# Structural maintenance of chromosomes protein 5 (Smc5), Mus musculus

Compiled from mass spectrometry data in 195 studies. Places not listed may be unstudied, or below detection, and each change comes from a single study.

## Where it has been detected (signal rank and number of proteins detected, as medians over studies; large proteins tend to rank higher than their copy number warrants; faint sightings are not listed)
MH22a cells: #720 of 6300 (1 study)
MIN6 cells: #1000 of 8300 (1 study)
Th17 cells: #880 of 6000 (1 study)
B cells: #910 of 6000 (3 studies, 610 to 1700)
spermatocytes: #1100 of 7000 (1 study)
round spermatids: #1100 of 6100 (2 studies, 710 to 1600)
cortical GFP-negative cells: #1000 of 3900 (2 studies, 800 to 1300)
Hoxb8 progenitor cells: #1200 of 4800 (1 study)
lymph node T cells: #1500 of 7000 (1 study)
NSC-34 cells: #1400 of 6300 (1 study)
ML-1 cells: #1500 of 7000 (1 study)
embryo head: #1600 of 7400 (1 study)
LLC cells: #1500 of 5500 (1 study)
spleen B cells: #1600 of 5900 (2 studies, 1500 to 1800)
anterior presomitic mesoderm: #1900 of 7500 (1 study)
posterior presomitic mesoderm: #1900 of 7400 (1 study)
fetal liver HSPCs: #1400 of 3800 (1 study)
Th2 cells: #1900 of 7200 (2 studies, 1800 to 2100)
somites: #2000 of 7500 (1 study)
naive CD4+ T cells: #1400 of 3800 (3 studies, 1400 to 1900)
spermatogonia: #1800 of 5900 (2 studies)
B16-F10 cells: #2100 of 7400 (1 study)
embryo: #1900 of 5700 (1 study)
testis: #2200 of 7200 (5 studies, 1500 to 4300)
N9 microglia: #2000 of 6300 (1 study)
blood progenitor cells: #2300 of 8300 (1 study)
bone marrow inflammatory monocytes: #2100 of 6700 (1 study)
activated B cells: #2300 of 7800 (2 studies, 2100 to 2500)
Hoxb8-derived neutrophils: #1600 of 3900 (1 study)
head: #2000 of 5800 (1 study)
kidney medullary cells: #1700 of 4200 (1 study)
activated CD4+ T cells: #1900 of 4600 (2 studies, 1700 to 2000)
glomeruli: #2800 of 9700 (1 study)
MutuDC cells: #2200 of 6400 (1 study)
CD4+ T cells: #2400 of 7100 (7 studies, 740 to 3400)
naive CD8+ T cells: #2000 of 4700 (2 studies, 1600 to 2300)
preMegE bone marrow progenitors: #1900 of 4200 (1 study)
natural killer cells: #2000 of 4600 (1 study)
CD8+ T cells: #2500 of 6700 (11 studies, middle half 2100 to 3100)
femur: #2400 of 6200 (1 study)
NIH-3T3 cells: #2600 of 6800 (3 studies, 1500 to 4400)
colon epithelial cells: #2600 of 6800 (3 studies, 2000 to 4200)
preCFU-E bone marrow progenitors: #2100 of 4400 (1 study)
lung tumor: #2100 of 4400 (1 study)
cytotoxic T cells: #2700 of 6600 (5 studies, 2600 to 3000)
T cells: #2600 of 6100 (3 studies, 1900 to 3100)
spinal cord neural stem cells: #2500 of 5400 (1 study)
induced regulatory T cells: #2100 of 3800 (1 study)
pluripotent stem cells: #3000 of 7000 (1 study)
mIMCD-3 cells: #2500 of 5100 (2 studies, 1500 to 3500)
neural stem cells: #2800 of 6200 (2 studies, 2100 to 3600)
CGR8 cells: #2800 of 6000 (1 study)
E0771 cells: #2800 of 6000 (1 study)
cortical astrocytes: #3000 of 6500 (1 study)
retinal progenitor cells: #2500 of 4700 (1 study)
splenic red pulp macrophages: #3000 of 6400 (1 study)
embryonic fibroblasts: #3100 of 6700 (12 studies, middle half 2600 to 4300)
bone marrow pro/pre-B cells: #2400 of 4200 (1 study)
muscle stem cells: #2900 of 5900 (2 studies, 2700 to 3100)
embryonic stem cells: #2700 of 5100 (22 studies, middle half 2100 to 3000)
marginal zone B cells: #2700 of 4900 (1 study)
splenic marginal zone B cells: #2700 of 4900 (1 study)
lung adenocarcinoma cells: #2900 of 5500 (1 study)
bone marrow-derived macrophages: #3300 of 7000 (2 studies, 2400 to 4100)
BV-2 cells: #3100 of 6100 (2 studies, 2200 to 4000)
Ba/F3 cells: #2900 of 5300 (2 studies)
forearm bone: #3200 of 6400 (1 study)
hematopoietic progenitor cells: #3300 of 6600 (1 study)
γδT17 cells: #3200 of 6100 (1 study)
Neuro-2a cells: #3500 of 7200 (2 studies)
Hepa 1-6 cells: #3700 of 7800 (1 study)
bone marrow: #3700 of 7600 (2 studies, 3500 to 3800)
peritoneal exudate cells: #2900 of 4700 (1 study)
spinal cord macrophages: #3900 of 8400 (1 study)
gastruloids: #3000 of 5000 (1 study)
T-cell blasts: #2800 of 4100 (1 study)
forebrain excitatory neurons: #2900 of 4700 (1 study)
spinal cord stem cell cultures: #3800 of 7700 (1 study)
neocortex: #3100 of 5100 (1 study)
thoracic aorta: #3900 of 7900 (1 study)
bone marrow neutrophils: #2900 of 4200 (1 study)
astrocytes: #3500 of 6100 (1 study)
spleen: #4100 of 8200 (6 studies, 1800 to 5800)
colon epithelium (Mus musculus with Citrobacter rodentium): #3600 of 6300 (1 study)
activated splenocytes: #3200 of 5000 (1 study)
J774A.1 cells: #3600 of 5900 (1 study)
small cell lung cancer cells: #3500 of 5700 (1 study)
AML cells: #3500 of 5600 (1 study)
retina: #4100 of 7500 (2 studies, 3100 to 5000)
microglia: #4000 of 7400 (3 studies, 3200 to 6500)
tenocytes: #3700 of 6200 (1 study)
cortical neurons: #3400 of 4900 (1 study)
thymus: #4300 of 7900 (2 studies, 3700 to 4900)
preosteoclasts: #3600 of 5600 (1 study)
liver: #4000 of 6500 (5 studies, 1100 to 6100)
pelvis: #4000 of 6100 (1 study)
IMG microglial cells: #4500 of 7700 (2 studies, 4300 to 4700)
hepatoma cells: #4800 of 8600 (1 study)
immortalized bone marrow-derived macrophages: #3900 of 5700 (2 studies, 3500 to 4300)
kidney: #4700 of 7900 (3 studies, 3900 to 6500)
fibroblasts: #4700 of 7900 (1 study)
RAW264.7 cells: #4200 of 6200 (1 study)
podocytes: #4700 of 7400 (1 study)
liver sinusoidal endothelial cells: #4400 of 6500 (1 study)
brain: #6000 of 9400 (3 studies, 4400 to 6200)
colon: #6300 of 9400 (2 studies, 5800 to 6800)
primary neurons: #6400 of 9200 (1 study)
lung: #6600 of 9700 (1 study)

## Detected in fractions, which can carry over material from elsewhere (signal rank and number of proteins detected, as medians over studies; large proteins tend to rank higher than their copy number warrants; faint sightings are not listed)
embryonic fibroblasts, chromatin gradient fraction 2: #380 of 1900 (1 study)
pachytene/diplotene/diakinesis spermatocytes, chromatin: #440 of 2000 (1 study)
early differentiated embryonic stem cells, chromatin: #710 of 4200 (1 study)
embryonic stem cells, nuclear extract: #700 of 3800 (1 study)
epiblast stem cells, chromatin: #840 of 4000 (1 study)
embryonic stem cells, chromatin: #850 of 3500 (5 studies, 610 to 1200)
pluripotent stem cells, chromatin: #1200 of 5600 (1 study)
embryonic stem cells, nucleus: #2000 of 6700 (1 study)

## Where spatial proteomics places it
nucleus, including nuclear pore complex: cortical neurons

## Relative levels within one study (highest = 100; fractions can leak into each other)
blastocyst 100, morula 60, 8-cell embryo 44, MII oocytes 16, down to late 1-cell embryo 14
fractions of neural stem cells: nucleus 100, whole 33, cytosol 20

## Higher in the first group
2i + LIF medium vs serum + LIF medium — chromatin purified by SPACE from 46C mouse embryonic stem cells — 1.6-fold (n=2)
120 h vs 0 h — mouse embryonic stem cell-derived gastruloids — 1.5-fold (n=3)
cold (5 °C) vs thermoneutral (30 °C), 3 weeks — subcutaneous white adipose tissue of male C57BL/6J mice — 2.8-fold (n=5)

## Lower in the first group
LPS + IL-4 stimulation vs naive — primary B cells from mouse lymph nodes, activated in culture — 1.6-fold (n=3)
activated vs naive — primary B cells from mouse lymph nodes — 1.8-fold (n=3)
anti-CD40 + IL-4 (40 h) vs naive — B cells purified from lymph nodes of adult C57BL/6 mice — 1.6-fold (n=3)
anti-IgM (40 h) vs naive — B cells purified from lymph nodes of adult C57BL/6 mice — 1.6-fold (n=3)
anti-IgM + anti-CD40 (40 h) vs naive — B cells purified from lymph nodes of adult C57BL/6 mice — 1.7-fold (n=3)
anti-IgM + anti-CD40 + IL-4 (40 h) vs naive — B cells purified from lymph nodes of adult C57BL/6 mice — 1.7-fold (n=3)
anti-IgM + IL-4 (40 h) vs naive — B cells purified from lymph nodes of adult C57BL/6 mice — 1.8-fold (n=3)
midostaurin (100 nM, 24 h) vs untreated — subcellular fractions of mouse Ba/F3 cells expressing FLT3-ITD in the juxtamembrane domain — 1.8-fold (n=3)
C. rodentium-attached vs non-attached cells, wild-type infection at 6 dpi — EpCAM+ colonic epithelial cells sorted from distal colon of C57BL/6 mice — 1.5-fold (n=3)
Beng50 vs untreated, wild-type cells — cultured mouse cells with wild-type ZNG1 — quantified only in WT untreated (n=4)
liver-specific Uox knockout vs control — kidney of mice with hepatocyte-specific Uox deletion and control mice — 1.8-fold (n=6)
cisplatin-treated alveolar lesions vs vehicle-treated central lesions — microdissected small cell lung cancer tumor areas from formalin-fixed lungs of RPF genetically engineered mice — quantified only in Vehicle (n=3)
IL-4 and IL-33 vs untreated — cultured primary mouse mast cells — 1.7-fold (n=4)
IgE, IL-4 and IL-33 vs untreated — cultured primary mouse mast cells — 3-fold (n=4)

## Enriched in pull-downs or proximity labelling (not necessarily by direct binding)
HA-IKZF1 wild-type pull-down vs control cells pull-down — anti-HA pull-downs from mouse B3 pre-B cells — 25-fold (n=3)
H3K9me3-targeted ProtA-Turbo vs IgG-targeted control, in Suv39h wild-type cells — streptavidin pull-downs after antibody-targeted ProtA-Turbo biotinylation in mouse embryonic stem cells — 2.5-fold (n=2)

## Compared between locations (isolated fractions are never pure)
GFP-positive interneurons vs GFP-negative cells, both from sham mice — Mus musculus — 2.1-fold higher (n=6)
GFP-positive interneurons vs GFP-negative cells, both sham — Mus musculus — 3.2-fold lower (n=6)
kidney vs brain — Mus musculus — 1.5-fold lower (n=2)
nucleus vs whole cell input — mouse neural stem cells — 3-fold higher (n=4)
nucleus vs cytosol — mouse neural stem cells — 5-fold higher (n=4)

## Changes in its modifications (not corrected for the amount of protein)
S25 phosphorylation (Q8CG46): TrkC D240A;D242A knock-in vs wild type — cortex of 4-6 week-old mice — 1.3-fold higher (n=4)
S25 phosphorylation (Q8CG46): high KCl (56 mM, 5 min) vs low KCl (5.6 mM, 5 min) — cultured hippocampal neurons from mouse embryos (DIV21) — 1.4-fold higher (n=4)
S25 phosphorylation (Q8CG46): pilocarpine-induced status epilepticus vs mock treatment, both 4 h after, diazepam given to both — hippocampus of adult male C57BL/6N mice — 1.4-fold lower (n=4)
S26 phosphorylation (Q8CG46): pilocarpine-induced status epilepticus vs mock treatment, both 4 h after, diazepam given to both — hippocampus of adult male C57BL/6N mice — 1.4-fold lower (n=4)
T1096 phosphorylation (Q8CG46): cisplatin (5 µM, 4 h) vs untreated — mouse embryonic stem cells grown in SILAC medium — 1.9-fold lower (n=6)